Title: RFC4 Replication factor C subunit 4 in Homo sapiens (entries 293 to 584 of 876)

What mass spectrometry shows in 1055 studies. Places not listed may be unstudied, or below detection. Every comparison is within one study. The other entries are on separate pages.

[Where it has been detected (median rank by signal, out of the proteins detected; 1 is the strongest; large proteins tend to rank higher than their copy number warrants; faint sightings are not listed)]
• lung  no. 2000 of 8800 (3 studies, 1900 to 2300)
• activated CD4+ T cells  no. 1300 of 3400 (1 study)
• vertebra bone marrow  no. 1600 of 5400 (1 study)
• HFFF2 cells (Homo sapiens with Human betaherpesvirus 5)  no. 1800 of 6800 (1 study)
• SK-N-BE(2)-C cells  no. 1500 of 4700 (1 study)
• Ewing sarcoma cells  no. 1800 of 7300 (1 study)
• 143B cells  no. 1500 of 4500 (1 study)
• iPSC-derived dopaminergic neurons  no. 2000 of 8800 (1 study)
• DKFZ-BT66 cells  no. 1700 of 5700 (1 study)
• N/TERT-1 keratinocytes  no. 1800 of 6900 (1 study)
• 451Lu cells  no. 1400 of 4000 (1 study)
• iPSC-derived astrocytes (Homo sapiens with JC polyomavirus)  no. 1900 of 7600 (1 study)
• AsPC-1 cells  no. 1600 of 5300 (2 studies, 1400 to 1800)
• BE(2)-C cells  no. 1600 of 5400 (2 studies, 1600 to 1700)
• SCC13 cells  no. 1500 of 4400 (1 study)
• HepG2 cells  no. 1700 of 6000 (20 studies, middle half 1400 to 2100)
• stem cell-derived cardiomyocyte aggregates  no. 1400 of 4000 (1 study)
• lymphoblastoid cells  no. 1300 of 3600 (2 studies, 920 to 1800)
• peripheral blood leukemia cells  no. 1700 of 5600 (3 studies, 1600 to 2000)
• Kasumi-1 cells  no. 1500 of 4500 (3 studies, 1400 to 1600)
• TT cells  no. 2000 of 8100 (1 study)
• hTERT RPE-1 cells  no. 1900 of 7100 (3 studies, 1400 to 2000)
• vertebra  no. 1700 of 5700 (1 study)
• umbilical vein endothelial cells  no. 1700 of 5600 (4 studies, 950 to 2900)
• MCF-7 cells  no. 1600 of 5000 (27 studies, middle half 1300 to 2000)
• LN-229 cells  no. 1200 of 2900 (1 study)
• stem cell-derived islets  no. 1500 of 4700 (1 study)
• BT-20 cells  no. 1800 of 6000 (2 studies, 1300 to 2200)
• NB1 cells  no. 2100 of 8300 (2 studies, 1600 to 2500)
• SK-OV-3 cells  no. 1500 of 4400 (4 studies, 1200 to 1900)
• HFE cells  no. 930 of 1700 (1 study)
• OCI-AML5 cells  no. 1800 of 5900 (1 study)
• MNT-1 cells  no. 1700 of 5800 (2 studies, 1300 to 2100)
• urothelial tumor cells  no. 1400 of 3700 (1 study)
• SET-2 cells  no. 1800 of 5900 (1 study)
• EBC-1 cells  no. 1600 of 5000 (2 studies, 1600 to 1700)
• LUHMES cells  no. 1600 of 4700 (2 studies, 1200 to 1900)
• ChiPS4 cells  no. 1400 of 3900 (1 study)
• SW48 cells  no. 1300 of 3400 (1 study)
• LPS141 cells  no. 1900 of 6600 (1 study)
• melanoma  no. 2000 of 7400 (2 studies, 1600 to 2400)
• ovarian clear cell carcinoma cells  no. 1800 of 6100 (1 study)
• colon organoids  no. 2000 of 7500 (1 study)
• HFFF-TERT fibroblasts (Homo sapiens with Vaccinia virus)  no. 2000 of 6900 (2 studies, 1900 to 2000)
• A549 cells (Homo sapiens with Human adenovirus C serotype 5)  no. 1800 of 5600 (1 study)
• RPTEC/TERT1 cells  no. 1400 of 3300 (2 studies, 1200 to 1500)
• WM239A cells  no. 2000 of 7200 (1 study)
• TEX cells  no. 2000 of 6800 (1 study)
• 92-1 cells  no. 1300 of 2900 (1 study)
• OVSAHO cells  no. 1700 of 5000 (1 study)
• pancreatic duct-like organoids  no. 1700 of 5200 (2 studies, 1300 to 2200)
• pelvis bone marrow  no. 1800 of 5500 (1 study)
• H4 cells  no. 1700 of 5100 (1 study)
• NCI-H2030 cells  no. 1800 of 5600 (2 studies)
• OE19 cells  no. 1400 of 3200 (1 study)
• imBMEP-A cells  no. 1400 of 3500 (1 study)
• colon cancer cells  no. 1900 of 6100 (1 study)
• Huh7 xenograft tumor (Homo sapiens with Mus musculus)  no. 1600 of 4400 (1 study)
• blastocyst  no. 1800 of 5800 (1 study)
• KM12 cells  no. 1800 of 5500 (2 studies, 1000 to 2500)
• BJ-5ta cells  no. 1900 of 6400 (1 study)
• pericytes  no. 2000 of 6500 (1 study)
• lentoid bodies  no. 2300 of 8700 (1 study)
• HFFF-TERT fibroblasts  no. 2000 of 6900 (2 studies, 1900 to 2100)
• RH36 cells  no. 1600 of 4300 (1 study)
• AML blasts  no. 1800 of 5800 (2 studies, 1400 to 2300)
• PL45 cells  no. 1200 of 2500 (1 study)
• OV231 cells  no. 2100 of 7200 (1 study)
• cardiac microtissue  no. 1400 of 3300 (1 study)
• HPAC cells  no. 1900 of 6100 (1 study)
• BPH1 cells  no. 980 of 1600 (1 study)
• OMM2.5 cells  no. 1400 of 3400 (1 study)
• NCI-H1975 cells  no. 1800 of 5500 (2 studies, 1500 to 2100)
• LN-18 cells  no. 1200 of 2300 (1 study)
• SK-BR-3 cells  no. 1700 of 4400 (2 studies, 1200 to 2100)
• glioblastoma primary cells  no. 1400 of 3200 (1 study)
• CD34+ bone marrow cells  no. 1600 of 4100 (1 study)
• pancreatic neuroendocrine neoplasm  no. 2100 of 7000 (1 study)
• SK-N-SH cells (Homo sapiens with Severe acute respiratory syndrome coronavirus 2)  no. 1700 of 4600 (1 study)
• neurons  no. 1900 of 5800 (1 study)
• A-498 cells  no. 1900 of 5300 (2 studies, 1800 to 1900)
• Caki-1 cells  no. 1300 of 2800 (2 studies, 940 to 1700)
• LM3 cells  no. 1800 of 5300 (1 study)
• brainstem organoids  no. 1400 of 3000 (1 study)
• ME-1 cells  no. 1900 of 5800 (1 study)
• dermal microvascular endothelial cells  no. 2100 of 6700 (2 studies, 1100 to 3100)
• induced regulatory T cells  no. 1500 of 3500 (1 study)
• bladder cancer cell lines  no. 1800 of 4900 (1 study)
• H1975 cells  no. 1400 of 3000 (1 study)
• induced neurons  no. 2100 of 6700 (4 studies, 1400 to 2700)
• HaCaT cells  no. 2200 of 7100 (4 studies, 1100 to 2500)
• iPSC-derived neural cells  no. 2400 of 8300 (1 study)
• jejunal enteroids  no. 2100 of 6700 (1 study)
• CD4+CCR6+ T cells  no. 1800 of 5000 (1 study)
• KURAMOCHI cells  no. 1900 of 5100 (1 study)
• trophoblast stem cells  no. 1900 of 5200 (2 studies, 1900 to 2000)
• MIA PaCa-2 cells  no. 1900 of 5200 (11 studies, middle half 1200 to 2100)
• neuroepithelial stem cells  no. 1500 of 3200 (1 study)
• neutrophils  no. 1600 of 3800 (2 studies, 420 to 2800)
• lung tumor  no. 2200 of 6800 (2 studies)
• A549-hACE2 cells (Homo sapiens with Severe acute respiratory syndrome coronavirus 2)  no. 2200 of 6700 (1 study)
• fibroblasts (Homo sapiens with Human betaherpesvirus 5)  no. 2200 of 6900 (1 study)
• 1411H cells  no. 1200 of 2100 (1 study)
• MCF10A cells  no. 2100 of 6000 (8 studies, middle half 1800 to 2200)
• bone marrow mesenchymal stem cells  no. 2000 of 5500 (2 studies, 1300 to 2700)
• cortical plate  no. 1400 of 2600 (1 study)
• cerebral organoids  no. 2100 of 5700 (8 studies, middle half 1600 to 2900)
• A549 cells (Homo sapiens with Severe acute respiratory syndrome coronavirus 2)  no. 1700 of 4100 (4 studies, 1300 to 2300)
• endometrium  no. 1700 of 4000 (1 study)
• MKN cells  no. 1300 of 2200 (1 study)
• Patu-T cells  no. 1400 of 2800 (1 study)
• MEG-01 cells  no. 2300 of 7300 (2 studies, 1900 to 2800)
• AGS cells  no. 2000 of 5300 (3 studies, 1900 to 2400)
• ARPE-19 cells  no. 2200 of 6600 (2 studies, 2000 to 2400)
• GSC456 glioblastoma stem cells  no. 2300 of 7000 (1 study)
• naive pluripotent stem cells  no. 1800 of 4300 (1 study)
• pluripotent stem cell-derived neurons  no. 1800 of 4100 (1 study)
• glioblastoma stem cells  no. 1500 of 2900 (2 studies, 1300 to 1700)
• A549-hACE2 cells  no. 2300 of 6700 (1 study)
• HPDE cells  no. 1400 of 2500 (1 study)
• bone marrow plasma cells  no. 2000 of 4900 (2 studies, 1400 to 2500)
• WM-266-4 cells  no. 1400 of 2500 (1 study)
• KM12L4a cells  no. 2100 of 5600 (1 study)
• BLM cells  no. 2500 of 7700 (1 study)
• iPSC-derived neuronal cells  no. 2500 of 7600 (1 study)
• RMG-1 cells  no. 1400 of 2500 (1 study)
• chronic lymphocytic leukemia cells  no. 1700 of 3800 (3 studies, 1500 to 2000)
• 2102Ep cells  no. 1600 of 3200 (1 study)
• tumor  no. 2200 of 6200 (1 study)
• skull  no. 1800 of 4200 (2 studies, 1800 to 1900)
• NUGC cells  no. 1400 of 2200 (1 study)
• HPAF-II cells  no. 1800 of 3800 (2 studies, 1500 to 2100)
• podocytes  no. 1500 of 2700 (2 studies, 1200 to 1700)
• mammary epithelial and breast cancer cell lines  no. 1900 of 4300 (1 study)
• HUVEC  no. 2500 of 7500 (4 studies, 1900 to 3700)
• testis  no. 2200 of 5700 (1 study)
• H1944 cells  no. 1500 of 2700 (1 study)
• midbrain organoids  no. 2300 of 6300 (1 study)
• LS174T cells  no. 2000 of 4700 (2 studies, 1600 to 2400)
• ECRF24 cells  no. 1700 of 3300 (1 study)
• RPE1 cells  no. 1800 of 3800 (4 studies, 1400 to 2000)
• N/TERT keratinocytes  no. 2000 of 4700 (1 study)
• NCI-H1650 cells  no. 1700 of 3300 (1 study)
• SUIT-2 cells  no. 1400 of 2300 (2 studies, 1300 to 1500)
• HBLAK cells  no. 1400 of 2400 (1 study)
• NCI-H292 cells  no. 2300 of 6000 (1 study)
• bone marrow leukemic blasts  no. 1400 of 2200 (1 study)
• HUVEC-CS cells  no. 2300 of 5900 (1 study)
• enteroids  no. 2300 of 6300 (1 study)
• Caki-2 cells  no. 1700 of 3300 (1 study)
• brain microvascular endothelial cells  no. 2100 of 4900 (5 studies, 2000 to 2400)
• SW480 and SW620 cells  no. 1800 of 3700 (1 study)
• mesenchymal stem cells  no. 2500 of 6900 (2 studies, 2400 to 2500)
• HGEK-16 gingival keratinocytes (Homo sapiens with Aggregatibacter aphrophilus)  no. 1700 of 3300 (1 study)
• HFFF-TERT fibroblasts (Homo sapiens with Human betaherpesvirus 5)  no. 2500 of 7000 (2 studies, 2300 to 2700)
• OKF6/TERT1 cells  no. 1900 of 4100 (1 study)
• CuFi-5 cells  no. 1800 of 3700 (1 study)
• pancreatic stroma  no. 2200 of 5300 (1 study)
• aortic smooth muscle cells  no. 2200 of 5300 (1 study)
• peripheral blood AML blasts  no. 2300 of 5500 (1 study)
• SK-MEL-147 cells  no. 2700 of 8000 (1 study)
• B cells  no. 2100 of 4900 (2 studies, 1600 to 2700)
• HFE145 cells  no. 1500 of 2400 (1 study)
• colorectal cancer organoids  no. 2400 of 6300 (2 studies, 1900 to 2900)
• CFPAC-1 cells  no. 1400 of 2100 (1 study)
• keratinocytes  no. 2100 of 4600 (2 studies, 1400 to 2800)
• ovarian tumor  no. 2600 of 7300 (3 studies, 2300 to 3800)
• A549 cells (Homo sapiens with Influenza B virus)  no. 2300 of 5300 (1 study)
• HMEC-1 cells  no. 1800 of 3300 (1 study)
• DKFZ-BT40 cells  no. 2300 of 5600 (1 study)
• HGEK-16 gingival keratinocytes (Homo sapiens with Aggregatibacter actinomycetemcomitans)  no. 1800 of 3300 (1 study)
• VCaP cells  no. 2500 of 6300 (2 studies, 2000 to 3000)
• pelvis  no. 2300 of 5400 (1 study)
• peripheral blood mononuclear cells  no. 2400 of 6100 (4 studies, 1700 to 3100)
• low-density neutrophils  no. 1800 of 3200 (1 study)
• hTERT-BJ-5ta fibroblasts  no. 1500 of 2300 (1 study)
• naive T cells  no. 2300 of 5400 (1 study)
• OCI-AML3 cells  no. 2100 of 4300 (3 studies, 2000 to 2200)
• liver sinusoidal endothelial cells  no. 2600 of 6800 (1 study)
• IMR-32 cells  no. 1800 of 3200 (1 study)
• breast cell lines  no. 1500 of 2300 (1 study)
• CHLA-266 cells  no. 1700 of 2700 (1 study)
• myotubes  no. 2200 of 4800 (1 study)
• colorectal tumor  no. 2500 of 6100 (3 studies, 2300 to 3300)
• A549-ACE2 cells  no. 2400 of 5700 (3 studies, 1600 to 2500)
• oral squamous cell carcinoma  no. 2200 of 4600 (1 study)
• HPNE cells  no. 2300 of 4900 (1 study)
• HFF-1 cells  no. 2800 of 7200 (2 studies, 2500 to 3000)
• MDA-MB-415 cells  no. 2100 of 4000 (1 study)
• ACHN cells  no. 1900 of 3400 (1 study)
• astrocytes (Homo sapiens with Human immunodeficiency virus 1 with Severe acute respiratory syndrome coronavirus 2)  no. 2400 of 5600 (1 study)
• HaCaT cells (Homo sapiens with Human alphaherpesvirus 1)  no. 2500 of 5800 (1 study)
• iPSC-derived macrophages  no. 2800 of 7200 (2 studies, 2100 to 3400)
• breast tumor  no. 2300 of 4700 (4 studies, 1700 to 3300)
• HFF-1 cells (Homo sapiens with Human betaherpesvirus 5)  no. 2400 of 5100 (1 study)
• kidney organoids  no. 2000 of 3500 (1 study)
• VM-Cub-1 cells  no. 1600 of 2400 (1 study)
• frontal lobe  no. 1800 of 3000 (1 study)
• colon  no. 2500 of 5600 (2 studies, 1500 to 3600)
• regulatory T cells  no. 1900 of 3100 (1 study)
• A549-ACE2 cells (Homo sapiens with Severe acute respiratory syndrome coronavirus 2)  no. 2500 of 5700 (3 studies, 1600 to 2600)
• MRC-5 cells  no. 2300 of 4700 (2 studies, 920 to 3700)
• exocrine pancreas  no. 2600 of 5800 (2 studies, 2200 to 2900)
• astrocytes (Homo sapiens with Severe acute respiratory syndrome coronavirus 2)  no. 2500 of 5600 (1 study)
• skin-derived mast cells  no. 2200 of 4100 (1 study)
• SiHa cells (Homo sapiens with Human papillomavirus type 16)  no. 2200 of 3900 (1 study)
• A549-ACE2 cells (Homo sapiens with Severe acute respiratory syndrome-related coronavirus)  no. 2600 of 5700 (1 study)
• HBEC3-KT cells  no. 2400 of 4600 (1 study)
• 2-cell embryo  no. 2700 of 6100 (1 study)
• foreskin fibroblasts  no. 2900 of 7200 (1 study)
• cancer-associated fibroblasts  no. 2800 of 6700 (2 studies, 2800 to 2900)
• mesangial cells  no. 2900 of 6800 (1 study)
• HGEK-16 gingival keratinocytes (Homo sapiens with Aggregatibacter aphrophilus with Aggregatibacter actinomycetemcomitans)  no. 2000 of 3300 (1 study)
• conventional CD4+ T cells  no. 1900 of 3000 (1 study)
• iPSC-derived retinal pigment epithelium  no. 3000 of 7600 (1 study)
• lung adenocarcinoma cells  no. 3000 of 7100 (2 studies, 2400 to 3600)
• soleus muscle  no. 2700 of 5800 (1 study)
• epidermis  no. 1800 of 2600 (1 study)
• iPSC-derived cardioids  no. 2400 of 4600 (1 study)
• cortical organoids  no. 2500 of 4800 (3 studies, 2100 to 3400)
• germinal vesicle oocytes  no. 2800 of 6000 (1 study)
• thymus  no. 2000 of 3100 (1 study)
• KGN cells  no. 2200 of 3800 (2 studies, 1600 to 2700)
• SK-N-SH cells  no. 2000 of 3300 (1 study)
• SK-N-SH cells (Homo sapiens with West Nile virus)  no. 2000 of 3200 (1 study)
• ovarian carcinoma  no. 2400 of 4400 (1 study)
• memory T cells  no. 2700 of 5500 (1 study)
• HGEK-16 gingival keratinocytes  no. 2000 of 3100 (1 study)
• fibroblasts  no. 3000 of 6800 (5 studies, 1100 to 3300)
• MCF7 and T47D cells  no. 3100 of 7400 (1 study)
• QH cells  no. 2200 of 3500 (1 study)
• intracellular in epithelial cells (Pseudomonas aeruginosa with Homo sapiens)  no. 2400 of 4200 (1 study)
• induced hepatocytes  no. 2800 of 5900 (1 study)
• SK-N-SH cells (Homo sapiens with Japanese encephalitis virus)  no. 2100 of 3200 (1 study)
• brain endothelial cells  no. 3400 of 8500 (1 study)
• lung microvascular endothelial cells  no. 2500 of 4600 (1 study)
• gingival fibroblasts (Homo sapiens with Human alphaherpesvirus 1)  no. 2700 of 5200 (1 study)
• metastatic pancreatic ductal adenocarcinoma tumor  no. 3100 of 7000 (1 study)
• H1792 cells  no. 2000 of 2900 (1 study)
• blood neutrophils  no. 2700 of 5000 (1 study)
• Capan-2 cells  no. 2600 of 4900 (1 study)
• iPSC-derived endothelial cells  no. 3100 of 6700 (1 study)
• iPSC-derived midbrain dopaminergic neurons  no. 3100 of 6800 (2 studies, 2700 to 3500)
• iPSC-derived microglia  no. 3100 of 6700 (2 studies, 2800 to 3400)
• MUTZ-3 cells  no. 2500 of 4200 (1 study)
• skin fibroblasts  no. 2500 of 4300 (4 studies, 2100 to 3000)
• coronary artery endothelial cells  no. 2400 of 3900 (2 studies, 1900 to 2900)
• pancreatic cancer cell lines  no. 2300 of 3500 (1 study)
• MCF7-TR cells  no. 2200 of 3100 (1 study)
• kidney tubular epithelial cells  no. 3700 of 9200 (1 study)
• SK-HEP-1 cells  no. 2300 of 3600 (1 study)
• CD3+ T cells  no. 2100 of 3100 (1 study)
• patient-derived tumoroids  no. 3100 of 6600 (1 study)
• HFFF-TERT fibroblasts (Homo sapiens with human cytomegalovirus)  no. 2900 of 5800 (1 study)
• placenta barrier model  no. 3300 of 7000 (1 study)
• exocrine pancreas parenchyma  no. 3000 of 5900 (1 study)
• NCI-H838 cells  no. 2200 of 3100 (1 study)
• patient-derived glioblastoma cells  no. 2500 of 4100 (1 study)
• aortic endothelial cells  no. 3700 of 8600 (1 study)
• HFFF2 cells  no. 3200 of 6700 (1 study)
• liver  no. 3100 of 6200 (4 studies, 2100 to 3700)
• iPSC-derived myoblasts  no. 3000 of 5700 (1 study)
• RCC4 cells  no. 3200 of 6300 (1 study)
• head and neck squamous cell carcinoma tumor  no. 3800 of 9200 (1 study)
• SW1990 cells  no. 3400 of 7000 (1 study)
• skull bone marrow  no. 2700 of 4300 (1 study)
• dermal lymphatic endothelial cells  no. 2700 of 4600 (1 study)
• diffuse intrinsic pontine glioma cells  no. 2500 of 3800 (1 study)
• pancreas  no. 3200 of 6300 (2 studies, 3100 to 3400)
• transplanted colon organoids  no. 2800 of 4700 (1 study)
• intestinal epithelial cell monolayers  no. 3000 of 5500 (1 study)
• LGG275 astrocytoma cells  no. 3000 of 5300 (1 study)
• colorectal adenoma  no. 3000 of 5200 (2 studies, 2700 to 3300)
• limbal epithelial stem cells  no. 2600 of 4100 (1 study)
• differentiated neural progenitor cells  no. 3200 of 5900 (1 study)
• THP-1 macrophages (Homo sapiens with Vaccinia virus)  no. 3500 of 7200 (1 study)
• THP-1 macrophages  no. 3100 of 5500 (6 studies, 1700 to 3700)
• jejunal mucosa  no. 3300 of 6400 (1 study)
• dermal fibroblasts  no. 3300 of 6200 (4 studies, 1000 to 3700)
• pleura  no. 3100 of 5500 (1 study)
• cholangiocytes  no. 3700 of 7500 (1 study)
• liver metastasis  no. 3600 of 7000 (1 study)
• high-grade glioma  no. 2900 of 4600 (1 study)
• rectal cancer  no. 2700 of 4000 (1 study)
• cardiac organoids  no. 3100 of 5100 (2 studies, 2300 to 3800)
• breast  no. 3500 of 6600 (2 studies, 2200 to 4800)
• pancreatic tumor  no. 3900 of 8200 (2 studies, 3500 to 4400)
• valve interstitial cells  no. 3800 of 7600 (1 study)
• astrocytes  no. 2800 of 4000 (3 studies, 850 to 2800)
• proximal tubular epithelial cells  no. 3500 of 6400 (1 study)
• prostate cancer organoids  no. 3700 of 7100 (1 study)
• kidney endothelial cells  no. 4100 of 8500 (1 study)